Negative-mode phospholipid profile of oleate-loaded human Hep3B hepatoma cells (PNPLA3 wild type)

Human Hep3B hepatocellular carcinoma cells with wild-type PNPLA3 were loaded with 100 µM oleic acid for 24 h and their lipids analysed by untargeted reversed-phase LC-MS in negative ion mode. This mode captures membrane glycerophospholipids such as phosphatidylcholine, phosphatidylethanolamine, phosphatidylserine, phosphatidylinositol and phosphatidylglycerol, plus some sphingolipids.

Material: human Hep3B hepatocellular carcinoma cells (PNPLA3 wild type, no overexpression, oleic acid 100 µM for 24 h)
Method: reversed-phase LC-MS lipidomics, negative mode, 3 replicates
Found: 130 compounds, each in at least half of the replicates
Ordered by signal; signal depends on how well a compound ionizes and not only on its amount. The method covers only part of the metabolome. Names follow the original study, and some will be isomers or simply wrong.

{"rank": 1, "metabolite": "PC 16:0_18:1"}
{"rank": 2, "metabolite": "PC 18:1_18:1"}
{"rank": 3, "metabolite": "PE 18:1_20:4"}
{"rank": 4, "metabolite": "PE 18:0_20:4"}
{"rank": 5, "metabolite": "PE 18:1_18:1"}
{"rank": 6, "metabolite": "PC 16:0_16:1"}
{"rank": 7, "metabolite": "PC 16:1_18:1"}
{"rank": 8, "metabolite": "PC 16:0_16:0"}
{"rank": 9, "metabolite": "PE 16:0_18:1"}
{"rank": 10, "metabolite": "PG 18:1_18:1"}
{"rank": 11, "metabolite": "PE 16:0_20:4"}
{"rank": 12, "metabolite": "PC 14:0_16:0"}
{"rank": 13, "metabolite": "PE 18:1_18:2"}
{"rank": 14, "metabolite": "PC 16:0_20:4"}
{"rank": 15, "metabolite": "PE 18:1_22:6"}
{"rank": 16, "metabolite": "PC 18:0_18:1"}
{"rank": 17, "metabolite": "PC 18:1_18:2"}
{"rank": 18, "metabolite": "PC 18:1_20:4"}
{"rank": 19, "metabolite": "PE 18:1_20:1"}
{"rank": 20, "metabolite": "PC 18:1_20:1"}
{"rank": 21, "metabolite": "PI 18:1_20:4"}
{"rank": 22, "metabolite": "PC 18:0_18:2"}
{"rank": 23, "metabolite": "PS 18:0_20:4"}
{"rank": 24, "metabolite": "PC 16:0_20:1"}
{"rank": 25, "metabolite": "PE 18:0_18:2"}
{"rank": 26, "metabolite": "PE 18:1_20:3"}
{"rank": 27, "metabolite": "PE 16:1_18:1"}
{"rank": 28, "metabolite": "PS 18:0_18:1"}
{"rank": 29, "metabolite": "PE 20:1_20:4"}
{"rank": 30, "metabolite": "PE-NMe2 16:0_18:1"}
{"rank": 31, "metabolite": "PE 18:0_22:6"}
{"rank": 32, "metabolite": "PE 18:1_20:5"}
{"rank": 33, "metabolite": "PI 18:1_18:1"}
{"rank": 34, "metabolite": "PE 18:0_20:3"}
{"rank": 35, "metabolite": "PS 18:1_18:1"}
{"rank": 36, "metabolite": "PC 16:0_18:0"}
{"rank": 37, "metabolite": "PG 16:0_18:1"}
{"rank": 38, "metabolite": "PE 18:0_20:5"}
{"rank": 39, "metabolite": "PE 16:0_20:3"}
{"rank": 40, "metabolite": "PE 18:1_22:5"}
{"rank": 41, "metabolite": "PC 14:0_16:1"}
{"rank": 42, "metabolite": "PS 18:0_20:3"}
{"rank": 43, "metabolite": "PC 16:0_22:6"}
{"rank": 44, "metabolite": "PE 16:1_18:0"}
{"rank": 45, "metabolite": "PS 16:1_18:0"}
{"rank": 46, "metabolite": "PG 18:1_22:6"}
{"rank": 47, "metabolite": "PC 16:1_16:1"}
{"rank": 48, "metabolite": "PC 16:0_20:5"}
{"rank": 49, "metabolite": "PE 18:0_22:4"}
{"rank": 50, "metabolite": "PC 18:2_20:1"}
{"rank": 51, "metabolite": "PE 17:0_20:4"}
{"rank": 52, "metabolite": "PE-NMe2 16:0_16:1"}
{"rank": 53, "metabolite": "PE 18:0_20:2"}
{"rank": 54, "metabolite": "PE 18:1_20:2"}
{"rank": 55, "metabolite": "PS 18:2_18:2"}
{"rank": 56, "metabolite": "PI 18:0_20:2"}
{"rank": 57, "metabolite": "PE 18:0_22:5"}
{"rank": 58, "metabolite": "PS 18:1_20:4"}
{"rank": 59, "metabolite": "PI 18:0_18:1"}
{"rank": 60, "metabolite": "LPC 16:0"}
{"rank": 61, "metabolite": "PS 18:0_22:5"}
{"rank": 62, "metabolite": "PE-NMe2 16:0_16:0"}
{"rank": 63, "metabolite": "PE 16:0_20:5"}
{"rank": 64, "metabolite": "Cer 18:1;O2/22:0"}
{"rank": 65, "metabolite": "PS 18:0_18:2"}
{"rank": 66, "metabolite": "PC 18:0_20:3"}
{"rank": 67, "metabolite": "PC 18:1_20:5"}
{"rank": 68, "metabolite": "PE 20:4_22:1"}
{"rank": 69, "metabolite": "PI 18:0_20:3"}
{"rank": 70, "metabolite": "PE 18:0_20:1"}
{"rank": 71, "metabolite": "PC 18:1_22:6"}
{"rank": 72, "metabolite": "PC 20:1_20:4"}
{"rank": 73, "metabolite": "SM 22:1;O2/18:1"}
{"rank": 74, "metabolite": "SM 41:1"}
{"rank": 75, "metabolite": "PE-NMe2 18:1_20:1"}
{"rank": 76, "metabolite": "PE 20:1_22:6"}
{"rank": 77, "metabolite": "Cer 18:2;O2/16:0"}
{"rank": 78, "metabolite": "LPC 18:0"}
{"rank": 79, "metabolite": "Cer 18:1;O2/16:0"}
{"rank": 80, "metabolite": "PS 18:0_22:4"}
{"rank": 81, "metabolite": "PG 18:1_20:1"}
{"rank": 82, "metabolite": "LPE 18:1"}
{"rank": 83, "metabolite": "PC 14:0_14:0"}
{"rank": 84, "metabolite": "PE 16:1_20:4"}
{"rank": 85, "metabolite": "PE-NMe2 14:0_16:0"}
{"rank": 86, "metabolite": "PC 16:0_22:4"}
{"rank": 87, "metabolite": "PI 18:1_20:2"}
{"rank": 88, "metabolite": "PS 20:4_20:4"}
{"rank": 89, "metabolite": "PC 18:1_20:2"}
{"rank": 90, "metabolite": "PG 16:1_18:1"}
{"rank": 91, "metabolite": "PE 20:1_20:3"}
{"rank": 92, "metabolite": "LPE 18:0"}
{"rank": 93, "metabolite": "PS 18:2_20:3"}
{"rank": 94, "metabolite": "PE-NMe2 16:1_18:1"}
{"rank": 95, "metabolite": "PC 16:0_22:5"}
{"rank": 96, "metabolite": "PG 18:1_22:5"}
{"rank": 97, "metabolite": "PG 18:1_18:2"}
{"rank": 98, "metabolite": "PS 16:1_18:1"}
{"rank": 99, "metabolite": "PS 16:0_16:1"}
{"rank": 100, "metabolite": "PS 16:0_20:4"}
{"rank": 101, "metabolite": "PE 20:0_20:4"}
{"rank": 102, "metabolite": "PC 18:0_22:6"}
{"rank": 103, "metabolite": "PG 18:1_20:2"}
{"rank": 104, "metabolite": "Cer 18:1;O2/24:1"}
{"rank": 105, "metabolite": "PC 17:0_18:1"}
{"rank": 106, "metabolite": "PC 16:1_20:4"}
{"rank": 107, "metabolite": "SM 42:1"}
{"rank": 108, "metabolite": "PC 16:1_18:2"}
{"rank": 109, "metabolite": "PC 16:0_20:3"}
{"rank": 110, "metabolite": "PE 16:0_18:0"}
{"rank": 111, "metabolite": "PG 18:0_18:1"}
{"rank": 112, "metabolite": "PE 18:1_22:2"}
{"rank": 113, "metabolite": "PC 18:0_22:4"}
{"rank": 114, "metabolite": "PC 16:1_17:1"}
{"rank": 115, "metabolite": "PC 18:1_22:1"}
{"rank": 116, "metabolite": "PE 18:0_22:2"}
{"rank": 117, "metabolite": "PE P-18:1/20:4"}
{"rank": 118, "metabolite": "PE 20:4_22:0"}
{"rank": 119, "metabolite": "LPE 16:0"}
{"rank": 120, "metabolite": "PE P-18:0/20:4"}
{"rank": 121, "metabolite": "SM 18:1;O2/16:1"}
{"rank": 122, "metabolite": "PE 19:0_20:4"}
{"rank": 123, "metabolite": "PS 20:2_20:2"}
{"rank": 124, "metabolite": "PE 16:1_22:6"}
{"rank": 125, "metabolite": "PG 17:1_18:1"}
{"rank": 126, "metabolite": "PC 15:0_16:1"}
{"rank": 127, "metabolite": "PE 20:4_24:1"}
{"rank": 128, "metabolite": "PE 16:1_18:2"}
{"rank": 129, "metabolite": "PE P-20:0/20:4"}
{"rank": 130, "metabolite": "LPC 18:1"}

Phosphatidylcholine 16:0_18:1 is the most intense species, and many of the leading phosphatidylcholines and phosphatidylethanolamines carry oleoyl chains, in keeping with oleate supplementation. Arachidonoyl (20:4) phosphatidylethanolamines also rank near the top, as is typical of cultured cell membranes.